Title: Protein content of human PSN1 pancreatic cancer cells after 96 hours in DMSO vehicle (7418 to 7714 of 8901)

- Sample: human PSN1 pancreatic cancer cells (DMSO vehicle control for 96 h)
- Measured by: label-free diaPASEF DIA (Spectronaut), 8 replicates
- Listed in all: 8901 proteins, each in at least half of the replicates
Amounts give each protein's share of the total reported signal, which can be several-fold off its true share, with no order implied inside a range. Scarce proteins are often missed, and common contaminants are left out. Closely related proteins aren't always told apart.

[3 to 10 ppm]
ABCG2 (Broad substrate specificity ATP-binding cassette transporter ABCG2); ADCK1 (AarF domain-containing protein kinase 1); ADCY6 (Adenylate cyclase type 6); ADCY9 (Adenylate cyclase type 9); AGFG2 (Arf-GAP domain and FG repeat-containing protein 2); AGTPBP1 (Cytosolic carboxypeptidase 1); ALDH3B1 (Aldehyde dehydrogenase family 3 member B1); ANKRD1 (Ankyrin repeat domain-containing protein 1).
ANKRD16 (Ankyrin repeat domain-containing protein 16); AP5M1 (AP-5 complex subunit mu-1); APCDD1L (Protein APCDD1-like); ARHGAP11A (Rho GTPase-activating protein 11A); ARHGAP23 (Rho GTPase-activating protein 23); ARHGAP39 (Rho GTPase-activating protein 39); ARHGAP8 (Rho GTPase-activating protein 8); ARHGEF10L (Rho guanine nucleotide exchange factor 10-like protein).
ARHGEF17 (Rho guanine nucleotide exchange factor 17); ARID3B (AT-rich interactive domain-containing protein 3B); ARID4A (AT-rich interactive domain-containing protein 4A); ASB2 (Ankyrin repeat and SOCS box protein 2); ATAD2 (ATPase family AAA domain-containing protein 2); ATAT1 (Alpha-tubulin N-acetyltransferase 1); ATF2 (Cyclic AMP-dependent transcription factor ATF-2); ATG4C (Cysteine protease ATG4C).
ATXN1L (Ataxin-1-like); AZI2 (5-azacytidine-induced protein 2); B3GALNT1 (UDP-GalNAc:beta-1,3-N-acetylgalactosaminyltransferase 1); BBS7 (BBSome complex member BBS7); BCL3 (B-cell lymphoma 3 protein); BOLA1 (BolA-like protein 1); C15orf39 (Uncharacterized protein C15orf39); C1GALT1C1 (C1GALT1-specific chaperone 1).
C1orf43 (Protein C1orf43); C4A (Complement C4-A); C7orf25 (UPF0415 protein C7orf25); CA9 (Carbonic anhydrase 9); CAMKK1 (Calcium/calmodulin-dependent protein kinase kinase 1); CAPRIN2 (Caprin-2); CASP2 (Caspase-2); CC2D2A (Coiled-coil and C2 domain-containing protein 2A).
CCDC117 (Coiled-coil domain-containing protein 117); CCND1 (G1/S-specific cyclin-D1); CDC25C (M-phase inducer phosphatase 3); CDK5RAP2 (CDK5 regulatory subunit-associated protein 2); CDR2 (Cerebellar degeneration-related protein 2); CENPL (Centromere protein L); CEP120 (Centrosomal protein of 120 kDa); CEP128 (Centrosomal protein of 128 kDa).
CEP164 (Centrosomal protein of 164 kDa); CEP43 (Centrosomal protein 43); CFLAR (CASP8 and FADD-like apoptosis regulator); CHD9 (Chromodomain-helicase-DNA-binding protein 9); CHSY1 (Chondroitin sulfate synthase 1); CKM (Creatine kinase M-type); CLN5 (Bis(monoacylglycero)phosphate synthase CLN5); CNNM1 (Metal transporter CNNM1).
COL1A2 (Collagen alpha-2(I) chain); COL6A2 (Collagen alpha-2(VI) chain); CPQ (Carboxypeptidase Q); CRACR2B (EF-hand calcium-binding domain-containing protein 4A); CRIP2 (Cysteine-rich protein 2); CYTH2 (Cytohesin 2); DCAF10 (DDB1- and CUL4-associated factor 10); DCUN1D4 (DCN1-like protein 4).
DEPDC5 (GATOR1 complex protein DEPDC5); DGKD (Diacylglycerol kinase delta); DGKQ (Diacylglycerol kinase theta); DIAPH3 (Protein diaphanous homolog 3); DOP1B (Protein DOP1B); DPH6 (Diphthine--ammonia ligase); E4F1 (Transcription factor E4F1); ENDOV (Endonuclease V).
ENTPD6 (Ectonucleoside triphosphate diphosphohydrolase 6); EOLA1/EOLA2 (Protein EOLA1); EPS8L1 (Epidermal growth factor receptor kinase substrate 8-like protein 1); EPS8L3 (Epidermal growth factor receptor kinase substrate 8-like protein 3); ERCC6 (DNA excision repair protein ERCC-6); ETS1 (Protein C-ets-1); FA2H (Fatty acid 2-hydroxylase); FAM193A (Family with sequence similarity 193 member A).
FANCB (Fanconi anemia group B protein); FBRS (Fibrosin); FBXL3 (F-box/LRR-repeat protein 3); FBXL8 (F-box/LRR-repeat protein 8); FBXO2 (F-box only protein 2); FBXW2 (F-box/WD repeat-containing protein 2); FCSK (L-fucose kinase); FLCN (Folliculin).
FMO5 (Flavin-containing monooxygenase 5); FOXL2 (Forkhead box protein L2); GALNT11 (Polypeptide N-acetylgalactosaminyltransferase 11); GATA4 (Transcription factor GATA-4); GFER (FAD-linked sulfhydryl oxidase ALR); GFOD1 (Glucose-fructose oxidoreductase domain-containing protein 1); GK5 (Glycerol kinase 5); GON4L (GON-4-like protein).
GORAB (RAB6-interacting golgin); GPS2 (G protein pathway suppressor 2); GRK5 (G protein-coupled receptor kinase 5); GSTO2 (Glutathione S-transferase omega-2); HELB (DNA helicase B); HEMK1 (MTRF1L release factor glutamine methyltransferase); HGSNAT (Heparan-alpha-glucosaminide N-acetyltransferase); HIVEP2 (Transcription factor HIVEP2).
HJURP (Holliday junction recognition protein); HMBOX1 (Homeobox-containing protein 1); HMGN5 (High mobility group nucleosome-binding domain-containing protein 5); HOXA1 (Homeobox protein Hox-A1); HSBP1 (Heat shock factor-binding protein 1); HTD2 (Hydroxyacyl-thioester dehydratase type 2, mitochondrial); HYAL2 (Hyaluronidase-2); ICE1 (Little elongation complex subunit 1).
IFFO2 (Intermediate filament family orphan 2); IFRD1 (Interferon-related developmental regulator 1); IFT80 (Intraflagellar transport protein 80 homolog); IL1A (Interleukin-1 alpha); ISCA1 (Iron-sulfur cluster assembly 1 homolog, mitochondrial); JUN (Transcription factor Jun); KAT6B (Histone acetyltransferase KAT6B); KATNBL1 (KATNB1-like protein 1).
KIF17 (Kinesin-like protein KIF17); KIF20A (Kinesin-like protein KIF20A); KLF3 (Krueppel-like factor 3); KLHL20 (Kelch-like protein 20); KLHL36 (Kelch-like protein 36); KMT5B (Histone-lysine N-methyltransferase KMT5B); LAMC3 (Laminin subunit gamma-3); LIAS (Lipoyl synthase, mitochondrial).
LIPE (Hormone-sensitive lipase); LRRC42 (Leucine-rich repeat-containing protein 42); LRRC8B (Volume-regulated anion channel subunit LRRC8B); LTO1 (Protein LTO1 homolog); MACC1 (Metastasis-associated in colon cancer protein 1); MAML1 (Mastermind-like protein 1); MAP1LC3B2/MAP1LC3B (Microtubule-associated protein 1 light chain 3 beta 2); MAP3K21 (Mitogen-activated protein kinase kinase kinase 21).
MAPDA (N6-Methyl-AMP deaminase); MAPKAPK5 (MAP kinase-activated protein kinase 5); MAPKBP1 (Mitogen-activated protein kinase-binding protein 1); MARVELD2 (MARVEL domain-containing protein 2); MBTD1 (MBT domain-containing protein 1); MCM10 (Protein MCM10 homolog); MED9 (Mediator of RNA polymerase II transcription subunit 9); MELK (Maternal embryonic leucine zipper kinase).
METTL25B (Methyltransferase-like protein 25B); METTL8 (tRNA N(3)-cytidine methyltransferase METTL8, mitochondrial); MIGA1 (Mitoguardin 1); MINDY2 (Ubiquitin carboxyl-terminal hydrolase MINDY-2); MROH1 (Maestro heat-like repeat-containing protein family member 1); MYO1F (Unconventional myosin-If); NACC2 (Nucleus accumbens-associated protein 2); NAIF1 (Nuclear apoptosis-inducing factor 1).
NAV2 (Neuron navigator 2); NBR1 (Next to BRCA1 gene 1 protein); NDEL1 (Nuclear distribution protein nudE-like 1); NDRG2 (Protein NDRG2); NEK1 (Serine/threonine-protein kinase Nek1); NEU3 (Sialidase-3); NGRN (Neugrin); NINJ1 (Ninjurin-1).
NKAPD1 (Uncharacterized protein NKAPD1); NLK (Serine/threonine-protein kinase NLK); NSD1 (Histone-lysine N-methyltransferase, H3 lysine-36 specific); NSUN3 (tRNA (cytosine(34)-C(5))-methyltransferase, mitochondrial); NUAK1 (NUAK family SNF1-like kinase 1); NUDT8 (Mitochondrial coenzyme A diphosphatase NUDT8); NUFIP1 (FMR1-interacting protein NUFIP1); OAF (Out at first protein homolog).
OIP5 (Protein Mis18-beta); PAM (Peptidyl-glycine alpha-amidating monooxygenase); PEX10 (Peroxisome biogenesis factor 10); PGM5 (Phosphoglucomutase-like protein 5); PHACTR2 (Phosphatase and actin regulator 2); PHF1 (PHD finger protein 1); PHF21A (PHD finger protein 21A); PHYH (Phytanoyl-CoA dioxygenase, peroxisomal).
PKD2 (Polycystin-2); PLAUR (Urokinase plasminogen activator surface receptor); PLEKHA2 (Pleckstrin homology domain-containing family A member 2); PLEKHG2 (Pleckstrin homology domain-containing family G member 2); PLEKHM1 (Pleckstrin homology domain-containing family M member 1); PLEKHM2 (Pleckstrin homology domain-containing family M member 2); POF1B (Protein POF1B); POT1 (Protection of telomeres protein 1).
PPM1L (Protein phosphatase 1L); PPP1R12B (Protein phosphatase 1 regulatory subunit); PRIMPOL (DNA-directed primase/polymerase protein); PRKD3 (Serine/threonine-protein kinase D3); PRR14 (Proline-rich protein 14); PTPN18 (Tyrosine-protein phosphatase non-receptor type 18); PYROXD1 (Pyridine nucleotide-disulfide oxidoreductase domain-containing protein 1); RAB3IP (Rab-3A-interacting protein).
RAD18 (E3 ubiquitin-protein ligase RAD18); RAD54B (DNA repair and recombination protein RAD54B); RAP2C (Ras-related protein Rap-2c); RASSF7 (Ras association domain-containing protein 7); RBL1 (Retinoblastoma-like protein 1); REEP3 (Receptor expression-enhancing protein 3); RELL1 (RELT-like protein 1); RETREG2 (Reticulophagy regulator 2).
RGPD5 (RANBP2-like and GRIP domain-containing protein 5/6); RLIM (E3 ubiquitin-protein ligase RLIM); RPS6KC1 (Ribosomal protein S6 kinase delta-1); RRAD (GTP-binding protein RAD); RRAGD (Ras-related GTP-binding protein D); SARG (Specifically androgen-regulated gene protein); SBK3 (Uncharacterized serine/threonine-protein kinase SBK3); SCML2 (Sex comb on midleg-like protein 2).
SEMA4B (Semaphorin-4B); SEMA7A (Semaphorin-7A); SENP5 (Sentrin-specific protease 5); SESTD1 (SEC14 domain and spectrin repeat-containing protein 1); SETD6 (N-lysine methyltransferase SETD6); SFXN5 (Sideroflexin-5); SHROOM1 (Protein Shroom1); SHROOM2 (Protein Shroom2).
SIMC1 (SUMO-interacting motif-containing protein 1); SIX1 (Homeobox protein SIX1); SLC17A9 (Voltage-gated purine nucleotide uniporter SLC17A9); SLC1A1 (Excitatory amino acid transporter 3); SLC25A33 (Solute carrier family 25 member 33); SLC26A6 (Solute carrier family 26 member 6); SLC27A3 (Long-chain fatty acid transport protein 3); SLC35B4 (Nucleotide sugar transporter SLC35B4).
SLC35G2 (Solute carrier family 35 member G2); SLC36A1 (Proton-coupled amino acid transporter 1); SLC37A3 (Sugar phosphate exchanger 3); SLF2 (SMC5-SMC6 complex localization factor protein 2); SMCR8 (Guanine nucleotide exchange protein SMCR8); SNAPC1 (snRNA-activating protein complex subunit 1); SNX14 (Sorting nexin 14); SNX24 (Sorting nexin-24).
SOX6 (Transcription factor SOX-6); SP2 (Transcription factor Sp2); SPRY2 (Protein sprouty homolog 2); SRF (Serum response factor); SSX2IP (Afadin- and alpha-actinin-binding protein); STAP2 (Signal-transducing adaptor protein 2); STEAP1 (STEAP1 protein); STK17A (Serine/threonine-protein kinase 17A).
STYX (Serine/threonine/tyrosine-interacting protein); SULT1A3/SULT1A4 (Sulfotransferase 1A3); TAF1A (TATA box-binding protein-associated factor RNA polymerase I subunit A); TAF1C (TATA box-binding protein-associated factor RNA polymerase I subunit C); TAFAZZIN (Tafazzin); TAX1BP1 (Tax1-binding protein 1); TCEANC2 (Transcription elongation factor A N-terminal and central domain-containing protein 2); TCTN3 (Tectonic-3).
TECPR1 (Tectonin beta-propeller repeat-containing protein 1); TEN1 (CST complex subunit TEN1); TEPSIN (TEPSIN adaptor related protein complex 4 accessory protein); TESC (Calcineurin B homologous protein 3); TFPI (Tissue factor pathway inhibitor); THAP4 (Peroxynitrite isomerase THAP4); THBS1 (Thrombospondin-1); TMEM102 (Transmembrane protein 102).
TMEM177 (Transmembrane protein 177); TMEM183A (Transmembrane protein 183A); TMEM185A/TMEM185B (Transmembrane protein 185A); TMEM268 (Transmembrane protein 268); TMEM94 (Transmembrane protein 94); TMEM98 (Transmembrane protein 98); TNFRSF10D (Tumor necrosis factor receptor superfamily member 10D); TOR3A (Torsin-3A).
TRAF3 (TNF receptor-associated factor 3); TRAF5 (TNF receptor-associated factor 5); TRAPPC2/TRAPPC2B (Trafficking protein particle complex subunit 2); TRIM3 (Tripartite motif-containing protein 3); TRNAU1AP (tRNA selenocysteine 1-associated protein 1); TRPM7 (Transient receptor potential cation channel subfamily M member 7); TSC22D4 (TSC22 domain family protein 4); TSTD2 (Thiosulfate sulfurtransferase/rhodanese-like domain-containing protein 2).
TTC8 (Tetratricopeptide repeat domain 8); TTK (Dual specificity protein kinase TTK); USP1 (Ubiquitin carboxyl-terminal hydrolase 1); UVSSA (UV-stimulated scaffold protein A); VILL (Villin-like protein); WASF3 (Actin-binding protein WASF3); ZBED5 (Zinc finger BED domain-containing protein 5); ZCCHC7 (Zinc finger CCHC domain-containing protein 7).
ZFP1 (Zinc finger protein 1 homolog); ZFP90 (Zinc finger protein 90 homolog); ZFPM1 (Zinc finger protein ZFPM1); ZHX3 (Zinc fingers and homeoboxes protein 3); ZMYM1 (Zinc finger MYM-type protein 1); ZNF273 (Zinc finger protein 273); ZNF275 (Zinc finger protein 275); ZNF318 (Zinc finger protein 318).
ZNF48 (Zinc finger protein 48); ZNF507 (Zinc finger protein 507); ZNF561 (Zinc finger protein 561); ZNF580 (Zinc finger protein 580); ZNF618 (Zinc finger protein 618); ZNF639 (Zinc finger protein 639); ZNF691 (Zinc finger protein 691); ZNF845 (Zinc finger protein 845).
ZZZ3 (ZZ-type zinc finger-containing protein 3).